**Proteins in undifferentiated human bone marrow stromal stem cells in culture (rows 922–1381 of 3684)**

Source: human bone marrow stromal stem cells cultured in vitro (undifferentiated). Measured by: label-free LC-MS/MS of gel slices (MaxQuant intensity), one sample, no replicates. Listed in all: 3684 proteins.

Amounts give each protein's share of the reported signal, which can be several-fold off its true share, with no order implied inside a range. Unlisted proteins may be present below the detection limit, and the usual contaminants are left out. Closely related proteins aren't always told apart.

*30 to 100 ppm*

| gene | protein name |
| --- | --- |
| ABCD3 | ATP-binding cassette sub-family D member 3 |
| ABCF1 | ATP-binding cassette sub-family F member 1 |
| ABHD10 | Palmitoyl-protein thioesterase ABHD10, mitochondrial |
| ACADM | Medium-chain specific acyl-CoA dehydrogenase, mitochondrial |
| ACAT2 | Acetyl-CoA acetyltransferase, cytosolic |
| ACOT1/ACOT2 | Acyl-coenzyme A thioesterase 1 |
| ACOT12 | Acetyl-coenzyme A thioesterase |
| ACSF2 | Medium-chain acyl-CoA ligase ACSF2, mitochondrial |
| ACSL4 | Long-chain-fatty-acid--CoA ligase 4 |
| ACY1 | Aminoacylase-1 |
| ADD1 | Alpha-adducin |
| ADGRE5 | Adhesion G protein-coupled receptor E5 |
| ADH5 | Alcohol dehydrogenase class-3 |
| ADI1 | Acireductone dioxygenase |
| ADSS2 | Adenylosuccinate synthetase isozyme 2 |
| AFG3L2 | Mitochondrial inner membrane m-AAA protease component AFG3L2 |
| AIP | AH receptor-interacting protein |
| AK3 | GTP:AMP phosphotransferase AK3, mitochondrial |
| AK4 | Adenylate kinase 4, mitochondrial |
| AKR1B1 | Aldo-keto reductase family 1 member B1 |
| ALDH3A2 | Aldehyde dehydrogenase family 3 member A2 |
| ANP32A | Acidic leucine-rich nuclear phosphoprotein 32 family member A |
| ANP32B | Acidic leucine-rich nuclear phosphoprotein 32 family member B |
| ANP32E | Acidic leucine-rich nuclear phosphoprotein 32 family member E |
| AP1B1 | AP-1 complex subunit beta-1 |
| AP1G1 | AP-1 complex subunit gamma-1 |
| AP3D1 | AP-3 complex subunit delta-1 |
| APOL2 | Apolipoprotein L2 |
| APPL2 | DCC-interacting protein 13-beta |
| APRT | Adenine phosphoribosyltransferase |
| ARFIP1 | Arfaptin-1 |
| ARHGAP35 | Rho GTPase-activating protein 35 |
| ARHGEF1 | Rho guanine nucleotide exchange factor 1 |
| ARHGEF2 | Rho guanine nucleotide exchange factor 2 |
| ARL1 | ADP-ribosylation factor-like protein 1 |
| ARPC5 | Actin-related protein 2/3 complex subunit 5 |
| ARSB | Arylsulfatase B |
| ASCC3 | Activating signal cointegrator 1 complex subunit 3 |
| ATP5PD | ATP synthase peripheral stalk subunit d, mitochondrial |
| ATXN10 | Ataxin-10 |
| BLVRB | Flavin reductase (NADPH) |
| BROX | BRO1 domain-containing protein BROX |
| BTF3 | Transcription factor BTF3 |
| BUB3 | Mitotic checkpoint protein BUB3 |
| BZW2 | eIF5-mimic protein 1 |
| CAMK2D | Calcium/calmodulin-dependent protein kinase type II subunit delta |
| CAP2 | Adenylyl cyclase-associated protein 2 |
| CARS2 | Probable cysteine--tRNA ligase, mitochondrial |
| CBR3 | Carbonyl reductase [NADPH] 3 |
| CBS | Cystathionine beta-synthase |
| CD276 | CD276 antigen |
| CD59 | CD59 glycoprotein |
| CD63 | CD63 antigen |
| CDC42BPB | Serine/threonine-protein kinase MRCK beta |
| CDC73 | Parafibromin |
| CDH2 | Cadherin-2 |
| CDK5RAP3 | CDK5 regulatory subunit-associated protein 3 |
| CERCAM | Inactive glycosyltransferase 25 family member 3 |
| CFL2 | Cofilin-2 |
| CHCHD3 | MICOS complex subunit MIC19 |
| CHD4 | Chromodomain-helicase-DNA-binding protein 4 |
| CLPX | ATP-dependent clpX-like chaperone, mitochondrial |
| CLUH | Clustered mitochondria protein homolog |
| CMPK1 | UMP-CMP kinase |
| CNOT1 | CCR4-NOT transcription complex subunit 1 |
| CNP | 2',3'-cyclic-nucleotide 3'-phosphodiesterase |
| COASY | Bifunctional coenzyme A synthase |
| COL7A1 | Collagen alpha-1(VII) chain |
| COPE | Coatomer subunit epsilon |
| COPS3 | COP9 signalosome complex subunit 3 |
| COPS4 | COP9 signalosome complex subunit 4 |
| COPZ1 | Coatomer subunit zeta-1 |
| CPD | Carboxypeptidase D |
| CPNE1 | Copine-1 |
| CPQ | Carboxypeptidase Q |
| CPSF6 | Cleavage and polyadenylation specificity factor subunit 6 |
| CPT1A | Carnitine O-palmitoyltransferase 1, liver isoform |
| CRABP2 | Cellular retinoic acid-binding protein 2 |
| CRAT | Carnitine O-acetyltransferase |
| CRTAP | Cartilage-associated protein |
| CRYAB | Alpha-crystallin B chain |
| CS | Citrate synthase, mitochondrial |
| CSRP1 | Cysteine and glycine-rich protein 1 |
| CSTB | Cystatin-B |
| CSTF3 | Cleavage stimulation factor subunit 3 |
| CTNNBL1 | Beta-catenin-like protein 1 |
| CTPS1 | CTP synthase 1 |
| CTSA | Lysosomal protective protein |
| CTSL | Procathepsin L |
| CTSZ | Cathepsin Z |
| CUL1 | Cullin-1 |
| CYB5B | Cytochrome b5 type B |
| CYB5R1 | NADH-cytochrome b5 reductase 1 |
| CYC1 | Cytochrome c1, heme protein, mitochondrial |
| DAZAP1 | DAZ-associated protein 1 |
| DBNL | Drebrin-like protein |
| DCTN4 | Dynactin subunit 4 |
| DDAH2 | Putative hydrolase DDAH2 |
| DDX42 | ATP-dependent RNA helicase DDX42 |
| DECR1 | 2,4-dienoyl-CoA reductase [(3E)-enoyl-CoA-producing], mitochondrial |
| DGKA | Diacylglycerol kinase alpha |
| DHRS4 | Dehydrogenase/reductase SDR family member 4 |
| DHX29 | ATP-dependent RNA helicase DHX29 |
| DHX30 | ATP-dependent RNA helicase DHX30 |
| DHX38 | Pre-mRNA-splicing factor ATP-dependent RNA helicase PRP16 |
| DLAT | Dihydrolipoyllysine-residue acetyltransferase component of pyruvate dehydrogenase complex, mitochondrial |
| DLST | Dihydrolipoyllysine-residue succinyltransferase component of 2-oxoglutarate dehydrogenase complex, mitochondrial |
| DMD | Dystrophin |
| DNAJB4 | DnaJ homolog subfamily B member 4 |
| DNAJC1 | DnaJ homolog subfamily C member 1 |
| DNM2 | Dynamin-2 |
| DOCK10 | Dedicator of cytokinesis protein 10 |
| DOCK9 | Dedicator of cytokinesis protein 9 |
| DPM1 | Dolichol-phosphate mannosyltransferase subunit 1 |
| DPP9 | Dipeptidyl peptidase 9 |
| DTYMK | Thymidylate kinase |
| DUT | Deoxyuridine 5'-triphosphate nucleotidohydrolase, mitochondrial |
| ECE1 | Endothelin-converting enzyme 1 |
| EEF1E1 | Eukaryotic translation elongation factor 1 epsilon-1 |
| EIF2A | Eukaryotic translation initiation factor 2A |
| EIF2AK2 | Interferon-induced, double-stranded RNA-activated protein kinase |
| EIF2B1 | Translation initiation factor eIF2B subunit alpha |
| EIF2S1 | Eukaryotic translation initiation factor 2 subunit 1 |
| EIF3H | Eukaryotic translation initiation factor 3 subunit H |
| EIF3I | Eukaryotic translation initiation factor 3 subunit I |
| EIF3M | Eukaryotic translation initiation factor 3 subunit M |
| EMC1 | ER membrane protein complex subunit 1 |
| EMC2 | ER membrane protein complex subunit 2 |
| EPG5 | Ectopic P granules protein 5 homolog |
| EPHA2 | Ephrin type-A receptor 2 |
| EPHX1 | Epoxide hydrolase 1 |
| EPS15L1 | Epidermal growth factor receptor substrate 15-like 1 |
| ERC1 | ELKS/Rab6-interacting/CAST family member 1 |
| ERLIN2 | Erlin-2 |
| EXOC2 | Exocyst complex component 2 |
| EXOC3 | Exocyst complex component 3 |
| EXOC4 | Exocyst complex component 4 |
| EXOC7 | Exocyst complex component 7 |
| FAHD1 | Oxaloacetate tautomerase FAHD1, mitochondrial |
| FAM114A2 | Protein FAM114A2 |
| FAM3C | Protein FAM3C |
| FDFT1 | Squalene synthase |
| FDPS | Farnesyl pyrophosphate synthase |
| FEN1 | Flap endonuclease 1 |
| FHL1 | Four and a half LIM domains protein 1 |
| FKBP11 | Peptidyl-prolyl cis-trans isomerase FKBP11 |
| FKBP15 | FK506-binding protein 15 |
| FLOT1 | Flotillin-1 |
| FUBP3 | Far upstream element-binding protein 3 |
| GAA | Lysosomal alpha-glucosidase |
| GALNT1 | Polypeptide N-acetylgalactosaminyltransferase 1 |
| GAS6 | Growth arrest-specific protein 6 |
| GDA | Guanine deaminase |
| GDI1 | Rab GDP dissociation inhibitor alpha |
| GET3 | ATPase GET3 |
| GIGYF2 | GRB10-interacting GYF protein 2 |
| GLO1 | Lactoylglutathione lyase |
| GLRX3 | Glutaredoxin-3 |
| GNA13 | Guanine nucleotide-binding protein subunit alpha-13 |
| GNAI3 | Guanine nucleotide-binding protein G(i) subunit alpha-3 |
| GNAS | Guanine nucleotide-binding protein G(s) subunit alpha isoforms short |
| GNB2 | Guanine nucleotide-binding protein G(I)/G(S)/G(T) subunit beta-2 |
| GOSR2 | Golgi SNAP receptor complex member 2 |
| GOT1 | Aspartate aminotransferase, cytoplasmic |
| GPS1 | COP9 signalosome complex subunit 1 |
| GRHPR | Glyoxylate reductase/hydroxypyruvate reductase |
| GRPEL1 | GrpE protein homolog 1, mitochondrial |
| GSS | Glutathione synthetase |
| GTF2I | General transcription factor II-I |
| HACD3 | Very-long-chain (3R)-3-hydroxyacyl-CoA dehydratase 3 |
| HARS1 | Histidine--tRNA ligase, cytoplasmic |
| HINT1 | Adenosine 5'-monophosphoramidase HINT1 |
| HLA-C | HLA class I histocompatibility antigen, C alpha chain |
| HM13 | Signal peptide peptidase |
| HMGB1/HMGB1P1 | High mobility group protein B1 |
| HMGB3 | High mobility group protein B3 |
| HMGCS1 | Hydroxymethylglutaryl-CoA synthase, cytoplasmic |
| HNRNPA0 | Heterogeneous nuclear ribonucleoprotein A0 |
| HNRNPH3 | Heterogeneous nuclear ribonucleoprotein H3 |
| HSD17B12 | Very-long-chain 3-oxoacyl-CoA reductase |
| HSPA12A | Heat shock 70 kDa protein 12A |
| IFI16 | Gamma-interferon-inducible protein 16 |
| INPPL1 | Phosphatidylinositol 3,4,5-trisphosphate 5-phosphatase 2 |
| IPO4 | Importin-4 |
| IQGAP2 | Ras GTPase-activating-like protein IQGAP2 |
| ITGA2 | Integrin alpha-2 |
| ITGB5 | Integrin beta-5 |
| ITPR3 | Inositol 1,4,5-trisphosphate-gated calcium channel ITPR3 |
| KCTD12 | BTB/POZ domain-containing protein KCTD12 |
| KIFBP | KIF-binding protein |
| KNTC1 | Kinetochore-associated protein 1 |
| LAMB2 | Laminin subunit beta-2 |
| LAMP2 | Lysosome-associated membrane glycoprotein 2 |
| LGALS3BP | Galectin-3-binding protein |
| LRPAP1 | Alpha-2-macroglobulin receptor-associated protein |
| LSM12 | Protein LSM12 |
| MAD1L1 | Mitotic spindle assembly checkpoint protein MAD1 |
| MAGED2 | Melanoma-associated antigen D2 |
| MAN2A1 | Alpha-mannosidase 2 |
| MAP2K2 | Dual specificity mitogen-activated protein kinase kinase 2 |
| MAPK1 | Mitogen-activated protein kinase 1 |
| MBP | Myelin basic protein |
| ME1 | NADP-dependent malic enzyme |
| MIA3 | Transport and Golgi organization protein 1 homolog |
| MIF | Macrophage migration inhibitory factor |
| MMUT | Methylmalonyl-CoA mutase, mitochondrial |
| MOSPD2 | Motile sperm domain-containing protein 2 |
| MRE11 | Double-strand break repair protein MRE11 |
| MRPS27 | Small ribosomal subunit protein mS27 |
| MRPS7 | Small ribosomal subunit protein uS7m |
| MSH2 | DNA mismatch repair protein Msh2 |
| MT-CO2 | Cytochrome c oxidase subunit 2 |
| MTA2 | Metastasis-associated protein MTA2 |
| MTDH | Protein LYRIC |
| MTHFD1L | Monofunctional C1-tetrahydrofolate synthase, mitochondrial |
| MTREX | Exosome RNA helicase MTR4 |
| MYADM | Myeloid-associated differentiation marker |
| MYLK | Myosin light chain kinase, smooth muscle |
| MYO1D | Unconventional myosin-Id |
| NAA15 | N-alpha-acetyltransferase 15, NatA auxiliary subunit |
| NAGLU | Alpha-N-acetylglucosaminidase |
| NBAS | NBAS subunit of NRZ tethering complex |
| NDUFS2 | NADH dehydrogenase [ubiquinone] iron-sulfur protein 2, mitochondrial |
| NDUFS3 | NADH dehydrogenase [ubiquinone] iron-sulfur protein 3, mitochondrial |
| NDUFV1 | NADH dehydrogenase [ubiquinone] flavoprotein 1, mitochondrial |
| NEK7 | Serine/threonine-protein kinase Nek7 |
| NELFB | Negative elongation factor B |
| NEXN | Nexilin |
| NIBAN1 | Protein Niban 1 |
| NIPSNAP3A | Protein NipSnap homolog 3A |
| NLN | Neurolysin, mitochondrial |
| NOP58 | Nucleolar protein 58 |
| NPC1 | NPC intracellular cholesterol transporter 1 |
| NPTN | Neuroplastin |
| NSUN2 | RNA cytosine C(5)-methyltransferase NSUN2 |
| NT5C2 | Cytosolic purine 5'-nucleotidase |
| NUCB2 | Nucleobindin-2 |
| NUDT5 | ADP-sugar pyrophosphatase |
| NUP133 | Nuclear pore complex protein Nup133 |
| NUP160 | Nuclear pore complex protein Nup160 |
| NUP54 | Nucleoporin p54 |
| OCIAD1 | OCIA domain-containing protein 1 |
| OGT | UDP-N-acetylglucosamine--peptide N-acetylglucosaminyltransferase 110 kDa subunit |
| P3H2 | Prolyl 3-hydroxylase 2 |
| P3H4 | Endoplasmic reticulum protein SC65 |
| PABPC4 | Polyadenylate-binding protein 4 |
| PABPN1/BCL2L2 | Polyadenylate-binding protein 2 |
| PAFAH1B1 | Platelet-activating factor acetylhydrolase IB subunit beta |
| PAFAH1B2 | Platelet-activating factor acetylhydrolase IB subunit alpha2 |
| PAK2 | Serine/threonine-protein kinase PAK 2 |
| PAK4 | Serine/threonine-protein kinase PAK 4 |
| PALM2AKAP2 | PALM2-AKAP2 fusion protein |
| PAWR | PRKC apoptosis WT1 regulator protein |
| PDE1C | Dual specificity calcium/calmodulin-dependent 3',5'-cyclic nucleotide phosphodiesterase 1C |
| PDGFRB | Platelet-derived growth factor receptor beta |
| PDHA1 | Pyruvate dehydrogenase E1 component subunit alpha, somatic form, mitochondrial |
| PDHB | Pyruvate dehydrogenase E1 component subunit beta, mitochondrial |
| PDS5A | Sister chromatid cohesion protein PDS5 homolog A |
| PDXDC1 | Pyridoxal-dependent decarboxylase domain-containing protein 1 |
| PDXK | Pyridoxal kinase |
| PGRMC1 | Membrane-associated progesterone receptor component 1 |
| PI4KA | Phosphatidylinositol 4-kinase alpha |
| PIGT | GPI-anchor transamidase component PIGT |
| PITHD1 | PITH domain-containing protein 1 |
| PITPNB | Phosphatidylinositol transfer protein beta isoform |
| PLCB3 | 1-phosphatidylinositol 4,5-bisphosphate phosphodiesterase beta-3 |
| PLD3 | 5'-3' exonuclease PLD3 |
| PMPCA | Mitochondrial-processing peptidase subunit alpha |
| PMPCB | Mitochondrial-processing peptidase subunit beta |
| PNPLA6 | Patatin-like phospholipase domain-containing protein 6 |
| POFUT1 | GDP-fucose protein O-fucosyltransferase 1 |
| POLD1 | DNA polymerase delta catalytic subunit |
| POLR1C | DNA-directed RNA polymerases I and III subunit RPAC1 |
| POLR2A | DNA-directed RNA polymerase II subunit RPB1 |
| POSTN | Periostin |
| PPA1 | Inorganic pyrophosphatase |
| PPM1G | Protein phosphatase 1G |
| PPME1 | Protein phosphatase methylesterase 1 |
| PPP1CB | Serine/threonine-protein phosphatase PP1-beta catalytic subunit |
| PPP2CA | Serine/threonine-protein phosphatase 2A catalytic subunit alpha isoform |
| PPP3CA | Protein phosphatase 3 catalytic subunit alpha |
| PPP5C | Serine/threonine-protein phosphatase 5 |
| PPT1 | Palmitoyl-protein thioesterase 1 |
| PRDX3 | Thioredoxin-dependent peroxide reductase, mitochondrial |
| PREP | Prolyl endopeptidase |
| PRMT1 | Protein arginine N-methyltransferase 1 |
| PRMT5 | Protein arginine N-methyltransferase 5 |
| PRPF31 | U4/U6 small nuclear ribonucleoprotein Prp31 |
| PRPF4 | U4/U6 small nuclear ribonucleoprotein Prp4 |
| PRPF40A | Pre-mRNA-processing factor 40 homolog A |
| PRPSAP1 | Phosphoribosyl pyrophosphate synthase-associated protein 1 |
| PSMA2 | Proteasome subunit alpha type-2 |
| PSMB7 | Proteasome subunit beta type-7 |
| PSMD12 | 26S proteasome non-ATPase regulatory subunit 12 |
| PSMD8 | 26S proteasome non-ATPase regulatory subunit 8 |
| PSME3 | Proteasome activator complex subunit 3 |
| PSPH | Phosphoserine phosphatase |
| PTGES2 | Prostaglandin E synthase 2 |
| PTGFRN | Prostaglandin F2 receptor negative regulator |
| PTGR1 | Prostaglandin reductase 1 |
| PTK7 | Inactive tyrosine-protein kinase 7 |
| PTPN1 | Tyrosine-protein phosphatase non-receptor type 1 |
| PUF60 | Poly(U)-binding-splicing factor PUF60 |
| PURA | Transcriptional activator protein Pur-alpha |
| PVR | Poliovirus receptor |
| PYCR2 | Pyrroline-5-carboxylate reductase 2 |
| PYGL | Glycogen phosphorylase, liver form |
| PYGM | Glycogen phosphorylase, muscle form |
| RAB18 | Ras-related protein Rab-18 |
| RAB23 | Ras-related protein Rab-23 |
| RAB3GAP1 | Rab3 GTPase-activating protein catalytic subunit |
| RAB5B | Ras-related protein Rab-5B |
| RAC1/RAC3 | Ras-related C3 botulinum toxin substrate 1 |
| RAD23B | UV excision repair protein RAD23 homolog B |
| RALB | Ras-related protein Ral-B |
| RANBP1 | Ran-specific GTPase-activating protein |
| RANBP2 | E3 SUMO-protein ligase RanBP2 |
| RCC1 | Regulator of chromosome condensation |
| RDH11 | Retinol dehydrogenase 11 |
| RHOG | Rho-related GTP-binding protein RhoG |
| RNF20 | E3 ubiquitin-protein ligase BRE1A |
| RNF213 | E3 ubiquitin-protein ligase RNF213 |
| ROCK1 | Rho-associated protein kinase 1 |
| RPL10 | Large ribosomal subunit protein uL16 |
| RPL13A | Large ribosomal subunit protein uL13 |
| RPL21 | Large ribosomal subunit protein eL21 |
| RPL22L1 | Ribosomal protein eL22-like |
| RPL24 | Large ribosomal subunit protein eL24 |
| RPL28 | Large ribosomal subunit protein eL28 |
| RPL35 | Large ribosomal subunit protein uL29 |
| RPL36 | Large ribosomal subunit protein eL36 |
| RPL38 | Large ribosomal subunit protein eL38 |
| RPS10 | Small ribosomal subunit protein eS10 |
| RPS19 | Small ribosomal subunit protein eS19 |
| RPS20 | Small ribosomal subunit protein uS10 |
| RPS21 | Small ribosomal subunit protein eS21 |
| RPS23 | Small ribosomal subunit protein uS12 |
| RRAS2 | Ras-related protein R-Ras2 |
| RRM2 | Ribonucleoside-diphosphate reductase subunit M2 |
| RSU1 | Ras suppressor protein 1 |
| RTCB | RNA-splicing ligase RtcB homolog |
| RTN3 | Reticulon-3 |
| SACM1L | Phosphatidylinositol-3-phosphatase SAC1 |
| SAE1 | SUMO-activating enzyme subunit 1 |
| SAFB | Scaffold attachment factor B1 |
| SART3 | Spliceosome associated factor 3, U4/U6 recycling protein |
| SCAMP1 | Secretory carrier-associated membrane protein 1 |
| SCAMP3 | Secretory carrier-associated membrane protein 3 |
| SCP2 | Sterol carrier protein 2 |
| SDF4 | 45 kDa calcium-binding protein |
| SEC24A | Protein transport protein Sec24A |
| SEL1L | Protein sel-1 homolog 1 |
| SET/SETSIP | Protein SET |
| SETD3 | Actin-histidine N-methyltransferase |
| SF3B2 | Splicing factor 3B subunit 2 |
| SFXN1 | Sideroflexin-1 |
| SH3BGRL3 | SH3 domain-binding glutamic acid-rich-like protein 3 |
| SH3GLB1 | Endophilin-B1 |
| SIK2 | Serine/threonine-protein kinase SIK2 |
| SKIC2 | Superkiller complex protein 2 |
| SKIC3 | Superkiller complex protein 3 |
| SKP1 | S-phase kinase-associated protein 1 |
| SLC16A3 | Monocarboxylate transporter 4 |
| SLC25A1 | Tricarboxylate transport protein, mitochondrial |
| SLC25A12 | Electrogenic aspartate/glutamate antiporter SLC25A12, mitochondrial |
| SLC2A1 | Solute carrier family 2, facilitated glucose transporter member 1 |
| SLC7A1 | High affinity cationic amino acid transporter 1 |
| SLK | STE20-like serine/threonine-protein kinase |
| SLTM | SAFB-like transcription modulator |
| SMARCA5 | SWI/SNF-related matrix-associated actin-dependent regulator of chromatin subfamily A member 5 |
| SMCHD1 | Structural maintenance of chromosomes flexible hinge domain-containing protein 1 |
| SNRPA1 | U2 small nuclear ribonucleoprotein A' |
| SNRPD1 | Small nuclear ribonucleoprotein Sm D1 |
| SNRPD2 | Small nuclear ribonucleoprotein Sm D2 |
| SNX1 | Sorting nexin-1 |
| SNX3 | Sorting nexin-3 |
| SNX6 | Sorting nexin-6 |
| SNX9 | Sorting nexin-9 |
| SOD1 | Superoxide dismutase [Cu-Zn] |
| SPARC | SPARC |
| SPCS3 | Signal peptidase complex subunit 3 |
| SPECC1L | Cytospin-A |
| SRC | Proto-oncogene tyrosine-protein kinase Src |
| SRRT | Serrate RNA effector molecule homolog |
| SRSF2 | Serine/arginine-rich splicing factor 2 |
| SRSF4 | Serine/arginine-rich splicing factor 4 |
| SRSF6 | Serine/arginine-rich splicing factor 6 |
| SSBP1 | Single-stranded DNA-binding protein, mitochondrial |
| SSR3 | Translocon-associated protein subunit gamma |
| STAM | Signal transducing adapter molecule 1 |
| STARD9 | StAR-related lipid transfer protein 9 |
| STAT3 | Signal transducer and activator of transcription 3 |
| STK24 | Serine/threonine-protein kinase 24 |
| STOML2 | Stomatin-like protein 2, mitochondrial |
| STRAP | Serine-threonine kinase receptor-associated protein |
| STX12 | Syntaxin-12 |
| SUCLA2 | Succinate--CoA ligase [ADP-forming] subunit beta, mitochondrial |
| SUGT1 | Protein SGT1 homolog |
| SUMF2 | Inactive C-alpha-formylglycine-generating enzyme 2 |
| SUPV3L1 | ATP-dependent RNA helicase SUPV3L1, mitochondrial |
| SWAP70 | Switch-associated protein 70 |
| SYNE1 | Nesprin-1 |
| SYPL1 | Synaptophysin-like protein 1 |
| TAP1 | Antigen peptide transporter 1 |
| TAPBP | Tapasin |
| TAX1BP3 | Tax1-binding protein 3 |
| TBCB | Tubulin-folding cofactor B |
| TBL2 | Transducin beta-like protein 2 |
| TERT | Telomerase reverse transcriptase |
| TFAM | Transcription factor A, mitochondrial |
| TGFB1I1 | Transforming growth factor beta-1-induced transcript 1 protein |
| THRAP3 | Thyroid hormone receptor-associated protein 3 |
| THY1 | Thy-1 membrane glycoprotein |
| TJP1 | Tight junction protein 1 |
| TLN2 | Talin-2 |
| TMED4 | Transmembrane emp24 domain-containing protein 4 |
| TMEM33 | Transmembrane protein 33 |
| TMEM43 | Transmembrane protein 43 |
| TMX1 | Thioredoxin-related transmembrane protein 1 |
| TMX3 | Protein disulfide-isomerase TMX3 |
| TNKS1BP1 | 182 kDa tankyrase-1-binding protein |
| TOMM22 | Mitochondrial import receptor subunit TOM22 homolog |
| TOR1AIP1 | Torsin-1A-interacting protein 1 |
| TPT1 | Translationally-controlled tumor protein |
| TRIP13 | Pachytene checkpoint protein 2 homolog |
| TUBB2B | Tubulin beta-2B chain |
| TWF1 | Twinfilin-1 |
| TWF2 | Twinfilin-2 |
| TXNL1 | Thioredoxin-like protein 1 |
| UACA | Uveal autoantigen with coiled-coil domains and ankyrin repeats |
| UBA2 | SUMO-activating enzyme subunit 2 |
| UBAP2L | Ubiquitin-associated protein 2-like |
| UBE2K | Ubiquitin-conjugating enzyme E2 K |
| UBE2L3 | Ubiquitin-conjugating enzyme E2 L3 |
| UBE4A | Ubiquitin conjugation factor E4 A |
| UBTF | Nucleolar transcription factor 1 |
| UBXN4 | UBX domain-containing protein 4 |
| UCHL3 | Ubiquitin carboxyl-terminal hydrolase isozyme L3 |
| UHRF1 | E3 ubiquitin-protein ligase UHRF1 |
| UQCRC1 | Cytochrome b-c1 complex subunit 1, mitochondrial |
| USP14 | Ubiquitin carboxyl-terminal hydrolase 14 |
| USP24 | Ubiquitin carboxyl-terminal hydrolase 24 |
| USP39 | Ubiquitin carboxyl-terminal hydrolase 39 |
| VAMP3 | Vesicle-associated membrane protein 3 |
| VASP | Vasodilator-stimulated phosphoprotein |
| VDAC2 | Non-selective voltage-gated ion channel VDAC2 |
| VDAC3 | Non-selective voltage-gated ion channel VDAC3 |
| VPS26A | Vacuolar protein sorting-associated protein 26A |
| VPS29 | Vacuolar protein sorting-associated protein 29 |
| VPS45 | Vacuolar protein sorting-associated protein 45 |
| VPS4A | Vacuolar protein sorting-associated protein 4A |
| VWA8 | von Willebrand factor A domain-containing protein 8 |
| WASH3P/WASH2P/WASHC1/… | Putative WAS protein family homolog 3 |
| WASHC4 | WASH complex subunit 4 |
| WDFY1 | WD repeat and FYVE domain-containing protein 1 |
| XPO5 | Exportin-5 |
| XRN2 | 5'-3' exoribonuclease 2 |
| ZC3H15 | Zinc finger CCCH domain-containing protein 15 |
| ZC3HAV1 | Zinc finger CCCH-type antiviral protein 1 |
| ZW10 | Centromere/kinetochore protein zw10 homolog |